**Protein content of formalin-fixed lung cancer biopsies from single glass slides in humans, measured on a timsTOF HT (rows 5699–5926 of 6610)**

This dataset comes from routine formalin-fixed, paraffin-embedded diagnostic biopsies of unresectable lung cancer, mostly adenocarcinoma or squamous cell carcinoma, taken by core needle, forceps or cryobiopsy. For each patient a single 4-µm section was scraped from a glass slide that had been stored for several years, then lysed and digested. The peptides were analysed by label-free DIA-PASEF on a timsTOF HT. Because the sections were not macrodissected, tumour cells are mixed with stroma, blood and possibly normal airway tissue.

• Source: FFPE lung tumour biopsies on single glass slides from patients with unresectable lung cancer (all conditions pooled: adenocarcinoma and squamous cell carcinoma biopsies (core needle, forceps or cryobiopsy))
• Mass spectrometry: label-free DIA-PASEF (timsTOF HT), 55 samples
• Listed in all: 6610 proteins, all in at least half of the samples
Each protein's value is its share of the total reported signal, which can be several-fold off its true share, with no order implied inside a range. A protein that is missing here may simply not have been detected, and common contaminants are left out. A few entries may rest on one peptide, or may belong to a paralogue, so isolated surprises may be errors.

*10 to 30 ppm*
gene name	name
AAMP	Angio-associated migratory cell protein
ABCA13	ATP-binding cassette sub-family A member 13
ACBD6	Acyl-CoA-binding domain-containing protein 6
ACD	Adrenocortical dysplasia protein homolog
ADGRE2	Adhesion G protein-coupled receptor E2
AGFG2	Arf-GAP domain and FG repeat-containing protein 2
APOL3	Apolipoprotein L3
ARFGEF3	Brefeldin A-inhibited guanine nucleotide-exchange protein 3
ARHGAP15	Rho GTPase-activating protein 15
ARID1B	AT-rich interactive domain-containing protein 1B
ARID2	AT-rich interactive domain-containing protein 2
ARMH3	Armadillo-like helical domain-containing protein 3
ASF1A	Histone chaperone ASF1A
ATF2	Cyclic AMP-dependent transcription factor ATF-2
BECN1	Beclin-1
BPTF	Nucleosome-remodeling factor subunit BPTF
BRD7	Bromodomain-containing protein 7
BTK	Tyrosine-protein kinase BTK
CA3	Carbonic anhydrase 3
CAAP1	Caspase activity and apoptosis inhibitor 1
CALCOCO2	Calcium-binding and coiled-coil domain-containing protein 2
CAMLG	Guided entry of tail-anchored proteins factor CAMLG
CARD11	Caspase recruitment domain-containing protein 11
CAV2	Caveolin-2
CBLB	E3 ubiquitin-protein ligase CBL-B
CCDC25	Coiled-coil domain-containing protein 25
CCDC88A	Girdin
CCDC97	Coiled-coil domain-containing protein 97
CCM2	Cerebral cavernous malformations 2 protein
CCNT1	Cyclin-T1
CDH6	Cadherin-6
CELF2	CUGBP Elav-like family member 2
CEP250	Centrosome-associated protein CEP250
CERS6	Ceramide synthase 6
CHCHD4	Mitochondrial intermembrane space import and assembly protein 40
COG2	Conserved oligomeric Golgi complex subunit 2
COIL	Coilin
COX19	Cytochrome c oxidase assembly protein COX19
CRELD2	Protein disulfide isomerase CRELD2
CROT	Peroxisomal carnitine O-octanoyltransferase
CRYBG3	Very large A-kinase anchor protein
CTCF	Transcriptional repressor CTCF
CTIF	CBP80/20-dependent translation initiation factor
CYP4X1	Cytochrome P450 4X1
DCAF8	DDB1- and CUL4-associated factor 8
DCUN1D5	DCN1-like protein 5
DENND4A	C-myc promoter-binding protein
DENND4C	DENN domain-containing protein 4C
DGCR8	Microprocessor complex subunit DGCR8
DHX32	Putative pre-mRNA-splicing factor ATP-dependent RNA helicase DHX32
DMXL2	DmX-like protein 2
DNASE1L1	Deoxyribonuclease-1-like 1
DNMBP	Dynamin-binding protein
DNMT3A	DNA (cytosine-5)-methyltransferase 3A
DYNC2H1	Cytoplasmic dynein 2 heavy chain 1
EEPD1	Endonuclease/exonuclease/phosphatase family domain-containing protein 1
ELP2	Elongator complex protein 2
ENPP2	Autotaxin
EP300	Histone acetyltransferase p300
ERBB3	Receptor tyrosine-protein kinase erbB-3
ESS2	Splicing factor ESS-2 homolog
F13B	Coagulation factor XIII B chain
FAM83B	Protein FAM83B
FAT2	Protocadherin Fat 2
FCAR	Immunoglobulin alpha Fc receptor
FLCN	Folliculin
FMO3	Flavin-containing monooxygenase 3
FOXO1	Forkhead box protein O1
FREM2	FRAS1-related extracellular matrix protein 2
GDAP2	Ganglioside-induced differentiation-associated protein 2
GINS2	DNA replication complex GINS protein PSF2
GORAB	RAB6-interacting golgin
GPAT3	Glycerol-3-phosphate acyltransferase 3
GPSM1	G-protein-signaling modulator 1
GPX7	Glutathione peroxidase 7
GTF2E2	Transcription initiation factor IIE subunit beta
GXYLT1	Glucoside xylosyltransferase 1
HACD2	Very-long-chain (3R)-3-hydroxyacyl-CoA dehydratase 2
HAPLN3	Hyaluronan and proteoglycan link protein 3
HDAC4	Histone deacetylase 4
HELZ	Probable helicase with zinc finger domain
HLA-DMA	HLA class II histocompatibility antigen, DM alpha chain
HMGA2	High mobility group protein HMGI-C
HMGN5	High mobility group nucleosome-binding domain-containing protein 5
HYCC1	Hyccin
IFIT2	Interferon-induced protein with tetratricopeptide repeats 2
IFT74	Intraflagellar transport protein 74 homolog
IGLV4-69	Immunoglobulin lambda variable 4-69
INTS14	Integrator complex subunit 14
INTS8	Integrator complex subunit 8
IRAK1	Interleukin-1 receptor-associated kinase 1
JUND	Transcription factor JunD
KDM2A	Lysine-specific demethylase 2A
KIF4A	Chromosome-associated kinesin KIF4A
KRTCAP2	Dolichyl-diphosphooligosaccharide--protein glycosyltransferase subunit KCP2
LIMD1	LIM domain-containing protein 1
LMF1	Lipase maturation factor 1
LMF2	Lipase maturation factor 2
LPGAT1	Acyl-CoA:lysophosphatidylglycerol acyltransferase 1
LRWD1	Leucine-rich repeat and WD repeat-containing protein 1
LYRM2	LYR motif-containing protein 2
MAMDC2	MAM domain-containing protein 2
MAP3K2	Mitogen-activated protein kinase kinase kinase 2
MEA1	Male-enhanced antigen 1
MECR	Enoyl-[acyl-carrier-protein] reductase, mitochondrial
MELTF	Melanotransferrin
MFSD10	Major facilitator superfamily domain-containing protein 10
MGMT	Methylated-DNA--protein-cysteine methyltransferase
MRPL34	Large ribosomal subunit protein bL34m
MTCL2	Microtubule cross-linking factor 2
MTPAP	Poly(A) RNA polymerase, mitochondrial
MTX3	Metaxin-3
MYCBP2	E3 ubiquitin-protein ligase MYCBP2
NAA20	N-alpha-acetyltransferase 20
NAA35	N-alpha-acetyltransferase 35, NatC auxiliary subunit
NFIA	Nuclear factor 1 A-type
NLRC4	NLR family CARD domain-containing protein 4
NOL8	Nucleolar protein 8
NSL1	Kinetochore-associated protein NSL1 homolog
NUMBL	Numb-like protein
OSBPL5	Oxysterol-binding protein-related protein 5
OSCP1	Protein OSCP1
PAFAH2	Platelet-activating factor acetylhydrolase 2, cytoplasmic
PALS1	Protein PALS1
PAM	Peptidyl-glycine alpha-amidating monooxygenase
PARS2	Probable proline--tRNA ligase, mitochondrial
PDE4D	3',5'-cyclic-AMP phosphodiesterase 4D
PDZD11	PDZ domain-containing protein 11
PET117	Protein PET117 homolog, mitochondrial
PIGO	GPI ethanolamine phosphate transferase 3, catalytic subunit
PIP4K2B	Phosphatidylinositol 5-phosphate 4-kinase type-2 beta
PKIG	cAMP-dependent protein kinase inhibitor gamma
PLAU	Urokinase-type plasminogen activator
PLAUR	Urokinase plasminogen activator surface receptor
PLCB2	1-phosphatidylinositol 4,5-bisphosphate phosphodiesterase beta-2
PLCB4	1-phosphatidylinositol 4,5-bisphosphate phosphodiesterase beta-4
PLXNC1	Plexin-C1
POLA1	DNA polymerase alpha catalytic subunit
POLR1E	DNA-directed RNA polymerase I subunit RPA49
POLR2K	DNA-directed RNA polymerases I, II, and III subunit RPABC4
POLR2L	DNA-directed RNA polymerases I, II, and III subunit RPABC5
POLR3A	DNA-directed RNA polymerase III subunit RPC1
PTGS2	Prostaglandin G/H synthase 2
PTPN9	Tyrosine-protein phosphatase non-receptor type 9
PTPRS	Receptor-type tyrosine-protein phosphatase S
PTRH1	Peptidyl-tRNA hydrolase
R3HCC1	R3H and coiled-coil domain-containing protein 1
RAB29	Ras-related protein Rab-7L1
RABAC1	Prenylated Rab acceptor protein 1
RABGAP1L	RAB GTPase activating protein 1 like
RASA2	Ras GTPase-activating protein 2
RASAL1	RasGAP-activating-like protein 1
RBL2	Retinoblastoma-like protein 2
RELL1	RELT-like protein 1
RILP	Rab-interacting lysosomal protein
RILPL1	RILP-like protein 1
RIOX2	Ribosomal oxygenase 2
RIPOR1	Rho family-interacting cell polarization regulator 1
RNF169	E3 ubiquitin-protein ligase RNF169
RPS6KA5	Ribosomal protein S6 kinase alpha-5
RSBN1	Lysine-specific demethylase 9
RUNX2	Runt-related transcription factor 2
SAMD1	Sterile alpha motif domain-containing protein 1
SDSL	Serine dehydratase-like
SEMA3B	Semaphorin-3B
SERPINB10	Serpin B10
SERPINE2	Glia-derived nexin
SGTB	Small glutamine-rich tetratricopeptide repeat-containing protein beta
SLBP	Histone RNA hairpin-binding protein
SLC35E1	Solute carrier family 35 member E1
SMYD5	Protein-lysine N-trimethyltransferase SMYD5
SNX11	Sorting nexin-11
SPRYD7	SPRY domain-containing protein 7
SRFBP1	Serum response factor-binding protein 1
SYNJ1	Synaptojanin-1
SYTL2	Synaptotagmin-like protein 2
TADA3	Transcriptional adapter 3
TANC2	Protein TANC2
TARBP2	RISC-loading complex subunit TARBP2
TBC1D20	TBC1 domain family member 20
TC2N	Tandem C2 domains nuclear protein
TCF20	Transcription factor 20
TFB1M	Dimethyladenosine transferase 1, mitochondrial
TFE3	Transcription factor E3
TGOLN2	Trans-Golgi network integral membrane protein 2
TMEM87B	Transmembrane protein 87B
TMPRSS4	Transmembrane protease serine 4
TNPO2	Transportin-2
TNS4	Tensin-4
TRIM24	Transcription intermediary factor 1-alpha
TRIM4	E3 ubiquitin-protein ligase TRIM4
TRIM5	Tripartite motif-containing protein 5
TRMT1	tRNA (guanine(26)-N(2))-dimethyltransferase
TRUB1	Pseudouridylate synthase TRUB1
TSC1	Hamartin
TSPYL1	Testis-specific Y-encoded-like protein 1
TSSC4	U5 small nuclear ribonucleoprotein TSSC4
TTC28	Tetratricopeptide repeat protein 28
TTC33	Tetratricopeptide repeat protein 33
TTF2	Transcription termination factor 2
TUBGCP6	Gamma-tubulin complex component 6
TUT4	Terminal uridylyltransferase 4
TXNDC9	Thioredoxin domain-containing protein 9
UBE2S	Ubiquitin-conjugating enzyme E2 S
UBL7	Ubiquitin-like protein 7
UBR7	Putative E3 ubiquitin-protein ligase UBR7
UCKL1	Uridine-cytidine kinase-like 1
URB2	Unhealthy ribosome biogenesis protein 2 homolog
USP32	Ubiquitin carboxyl-terminal hydrolase 32
UTP11	Probable U3 small nucleolar RNA-associated protein 11
UTP25	U3 small nucleolar RNA-associated protein 25 homolog
VANGL1	Vang-like protein 1
VARS2	Valine--tRNA ligase, mitochondrial
VASN	Vasorin
VEZT	Vezatin
VIPAS39	Spermatogenesis-defective protein 39 homolog
VKORC1L1	Vitamin K epoxide reductase complex subunit 1-like protein 1
VRK3	Serine/threonine-protein kinase VRK3
VWA2	von Willebrand factor A domain-containing protein 2
WASHC1	WASH complex subunit 1
WDHD1	WD repeat and HMG-box DNA-binding protein 1
WDR55	WD repeat-containing protein 55
XPO6	Exportin-6
YIF1A	Protein YIF1A
ZCCHC9	Zinc finger CCHC domain-containing protein 9
ZFYVE26	Zinc finger FYVE domain-containing protein 26
ZNF263	Zinc finger protein 263
ZNFX1	NFX1-type zinc finger-containing protein 1